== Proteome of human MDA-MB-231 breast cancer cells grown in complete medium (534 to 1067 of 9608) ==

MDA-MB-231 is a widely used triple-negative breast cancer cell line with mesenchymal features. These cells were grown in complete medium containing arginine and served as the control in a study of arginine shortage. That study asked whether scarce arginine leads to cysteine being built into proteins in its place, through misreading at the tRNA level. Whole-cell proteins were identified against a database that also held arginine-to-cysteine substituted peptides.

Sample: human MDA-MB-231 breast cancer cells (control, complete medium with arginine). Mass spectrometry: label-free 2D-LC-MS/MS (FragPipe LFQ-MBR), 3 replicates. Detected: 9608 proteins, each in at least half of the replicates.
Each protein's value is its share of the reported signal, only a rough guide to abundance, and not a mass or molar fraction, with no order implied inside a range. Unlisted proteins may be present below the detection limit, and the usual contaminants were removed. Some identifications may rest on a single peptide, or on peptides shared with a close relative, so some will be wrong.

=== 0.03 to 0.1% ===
Id	Name
ACAT1	Acetyl-CoA acetyltransferase, mitochondrial
ACO2	Aconitate hydratase, mitochondrial
ACOT7	Cytosolic acyl coenzyme A thioester hydrolase
API5	Apoptosis inhibitor 5
ARCN1	Coatomer subunit delta
ATP1B1	Sodium/potassium-transporting ATPase subunit beta-1
BANF1	Barrier-to-autointegration factor
CDV3	Protein CDV3 homolog
CNN3	Calponin-3
COPA	Coatomer subunit alpha
COPB1	Coatomer subunit beta
DLD	Dihydrolipoyl dehydrogenase, mitochondrial
EFTUD2	116 kDa U5 small nuclear ribonucleoprotein component
EIF3G	Eukaryotic translation initiation factor 3 subunit G
ENST00000317516.7	
ENST00000339436.7	
ENST00000354858.6	
ENST00000399034.2	
ENST00000420625.2	
ENST00000438665.2	
ENST00000442366.1	
ENST00000527926.1	
ENST00000567887.1	
G3BP1	Ras GTPase-activating protein-binding protein 1
GRPEL1	GrpE protein homolog 1, mitochondrial
HK1	Hexokinase-1
HMGA1	High mobility group protein HMG-I/HMG-Y
HNRNPH3	Heterogeneous nuclear ribonucleoprotein H3
IQGAP1	Ras GTPase-activating-like protein IQGAP1
LAP3	Cytosol aminopeptidase
LARS1	Leucine--tRNA ligase, cytoplasmic
NIBAN2	Protein Niban 2
NOLC1	Nucleolar and coiled-body phosphoprotein 1
NOP56	Nucleolar protein 56
NSUN2	RNA cytosine C(5)-methyltransferase NSUN2
OAT	Ornithine aminotransferase, mitochondrial
PAWR	PRKC apoptosis WT1 regulator protein
PCNP	PEST proteolytic signal-containing nuclear protein
PDLIM1	PDZ and LIM domain protein 1
PSMD13	26S proteasome non-ATPase regulatory subunit 13
PTMS	Parathymosin
RARS1	Arginine--tRNA ligase, cytoplasmic
RPN1	Dolichyl-diphosphooligosaccharide--protein glycosyltransferase subunit 1
RPS23	Small ribosomal subunit protein uS12
RTCB	RNA-splicing ligase RtcB homolog
SDHA	Succinate dehydrogenase [ubiquinone] flavoprotein subunit, mitochondrial
SFN	14-3-3 protein sigma
SFXN1	Sideroflexin-1
SLC25A10	Mitochondrial dicarboxylate carrier
SLC25A6	ADP/ATP translocase 3
SNRPA	U1 small nuclear ribonucleoprotein A
SUCLG1	Succinate--CoA ligase [ADP/GDP-forming] subunit alpha, mitochondrial
TFG	Protein TFG
TFRC	Transferrin receptor protein 1
TOMM34	Mitochondrial import receptor subunit TOM34
TUBA1A	Tubulin alpha-1A chain
UBE2M	NEDD8-conjugating enzyme Ubc12
VARS1	Valine--tRNA ligase
VPS35	Vacuolar protein sorting-associated protein 35
ZYX	Zyxin

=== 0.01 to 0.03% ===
ABCE1
ACADVL
ACAT2
ACP1
ACSL3
ACTR1A
ACTR3B
ADRM1
ADSL
AHCYL2
AHNAK2
AHSA1
AIP
AKR1B1
ALDH18A1
ALDH7A1
ALDOC
ANXA7
AP2A1
AP2M1
APEX1
APRT
ARF6
ARHGAP1
ARHGEF2
ATL3
ATP5F1C
ATP5F1D
ATP5PB
ATP5PD
ATP5PO
ATP6V1A
ATXN10
ATXN2L
BAG2
BCLAF1
BLVRB
BOLA2
BRIX1
BTF3
BUB3
BZW1
CAD
CALB2
CAND1
CAV1
CD151
CD55
CD9
CDK1
CDK4
CHCHD2
CHCHD3
CHMP4B
CHORDC1
CLPP
CLTB
CMPK1
CNBP
CNDP2
CNN2
COLGALT1
COPB2
COPG1
CORO1B
COX5B
CSTB
CTBP1
CTPS1
CYRIB
DAZAP1
DBI
DBN1
DCTN2
DDB1
DDOST
DDX1
DDX18
DDX39A
DDX42
DDX46
DDX6
DECR1
DENR
DKC1
DLAT
DLST
DNAJA1
DNAJA2
DNAJB11
DNAJC7
DNAJC8
DNAJC9
DNM1L
DNM2
DPP3
DPYSL2
DTD1
DUT
DYNLL1
DYNLL2
EBNA1BP2
ECHS1
ECI1
EDF1
EEA1
EGFR
EHD4
EIF2A
EIF3J
EIF3K
EIF4A2
EIF4B
EIF4E
EIF5
ELAVL1
EMD
ENO2
ENSA
ENST00000216605.8
ENST00000225426.4
ENST00000253811.6
ENST00000262325.7
ENST00000267169.6
ENST00000308647.7
ENST00000330165.8
ENST00000342756.5
ENST00000347433.4
ENST00000348959.3
ENST00000356015.2
ENST00000361740.4
ENST00000381633.3
ENST00000395813.1
ENST00000397129.1
ENST00000397239.3
ENST00000400227.3
ENST00000402301.1
ENST00000403312.1
ENST00000409477.1
ENST00000411652.2
ENST00000456758.2
ENST00000469762.1
ENST00000510514.5
ENST00000521216.1
ENST00000525693.1
ENST00000535999.1
ENST00000598361.1
ENST00000602840.1
EPB41L2
ERH
ERLIN1
ERO1A
ESD
ESYT1
ETF1
ETFA
ETFB
FAM136A
FAM50A
FAM98B
FARSA
FARSB
FKBP3
FTH1
FTSJ3
FUBP3
FXR1
FXR2
FYCO1
G3BP2
GCN1
GFUS
GHITM
GLOD4
GLRX3
GMPS
GNA13
GNAI2
GNAS
GNG12
GNL3
GNPDA1
GRHPR
GSPT1
GSR
GSS
GTPBP4
H2AC21
HADHA
HADHB
HARS1
HDAC1
HDLBP
HEBP1
HGS
HLA-A
HMGN2
HNRNPA0
HNRNPD
HNRNPDL
HNRNPUL1
HNRNPUL2
HP1BP3
HPRT1
HSD17B12
HSDL2
HSPA4L
HSPB1
HUWE1
IARS2
ICAM1
IDH1
IDH3A
IFI16
IGF2BP2
IKBIP
ILK
IMPA1
IPO9
ISG15
ITGA2
JPT1
JPT2
KIF13A
KIF5B
KPNA2
KPNA4
KTN1
LAMP1
LETM1
LGALS3
LIMA1
LMAN2
LONP1
LRRFIP1
LTA4H
LUC7L2
LYAR
M6PR
MAGED2
MAGOHB
MANF
MAP1B
MAP1LC3B
MAP2K1
MAP2K2
MAPK1
MARCKSL1
MARS1
MAT2A
MAT2B
MBNL1
MBOAT7
MESD
MGST1
MOGS
MTDH
MVP
MYBBP1A
MYDGF
MYH10
NAA10
NAA15
NAA50
NAE1
NANS
NASP
NAT10
NCEH1
NDUFA4
NEDD8
NHERF1
NIBAN1
NMT1
NOP2
NOP58
NPEPPS
NSFL1C
NT5E
NUDCD1
NUDT21
NUDT5
NUF2
NUP155
NUP93
NUTF2
OCIAD2
OTUB1
PABPC4
PAFAH1B1
PAFAH1B3
PAPSS2
PCMT1
PDAP1
PDCD5
PDHA1
PDHB
PDLIM5
PDLIM7
PES1
PFAS
PFDN1
PFDN4
PFDN5
PFDN6
PFKM
PGLS
PGM1
PGM2
PITPNB
PODXL
PPA2
PPIF
PPIL1
PPM1G
PPP1CB
PPP1R12A
PPP1R14B
PRDX4
PRKAR2A
PRMT1
PRMT5
PRPF8
PRPS1
PSAP
PSMB5
PSMC4
PSMC5
PSMD1
PSMD14
PSMD5
PSMD7
PSMD8
PSMD9
PSME3
PTK2
PTPN1
PTPN11
PUF60
PXN
PYCR1
PYCR2
PYGL
QARS1
RAB1A
RAB21
RAB2A
RAB35
RAB6A
RAC2
RANGAP1
RBBP4
RBM12
RBM14
RBM25
RBM39
RBM6
RBX1
RCC1
RCC2
REEP5
REXO2
RHOG
RICTOR
RNPEP
RNPS1
RPA1
RPA2
RRAS2
RRP12
RSL1D1
RTN3
RTRAF
S100A13
S100A16
SAFB
SBDS
SEC23A
SEC61A1
SEC61B
SEPTIN11
SERPINB1
SF1
SF3A1
SF3A3
SF3B1
SF3B3
SGTA
SH3BGRL3
SLC1A5
SLC25A11
SLC25A24
SMAP
SMC2
SMS
SNRNP200
SNRPA1
SNRPB2
SNRPC
SNRPD1
SNRPF
SNRPG
SNX2
SOD2
SORD
SQSTM1
SRP68
SRPRB
SRSF7
SRSF9
SSBP1
SSRP1
SUCLG2
SUGT1
SUMO1
SUPT16H
SURF4
SYNGR2
TARDBP
TBCB
TCEA1
TECR
TFAM
THRAP3
TIMM44
TMA7
TMCO1
TMED2
TMED9
TMEM109
TMEM33
TMEM43
TMOD3
TMX1
TNPO1
TOMM20
TOMM40
TOMM70
TOR1AIP1
TPR
TRA2B
TRAP1
TRIM25
TRMT112
TSN
TSPO
TUBA4A
TWF1
TWF2
TXNL1
U2AF1
U2AF2
UAP1
UBA2
UBAP2L
UBE2K
UBE2L3
UBE2V1
UCHL5
UGDH
UGP2
UNC13D
UQCRC2
UQCRFS1
USP14
USP5
VAMP3
VAMP8
VAPB
VASP
VBP1
VPS26A
VPS29
ZNF185